**CELE_Y53C12A.3 – Protein YIPF, Caenorhabditis elegans**

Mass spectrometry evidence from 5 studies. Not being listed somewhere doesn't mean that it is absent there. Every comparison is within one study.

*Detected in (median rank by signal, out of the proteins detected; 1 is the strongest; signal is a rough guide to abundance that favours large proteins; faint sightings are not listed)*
• whole body — #2600 of 5100 (2 studies, 2100 to 3200)
• whole organism — #3000 of 5300 (1 study)
• whole animal — #3900 of 6000 (1 study)

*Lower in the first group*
• whole L1 larvae of Caenorhabditis elegans lin-52(n771) mutants | UV-B (60 mJ/cm2, 6 h) vs mock treatment | 1.7× (n=5)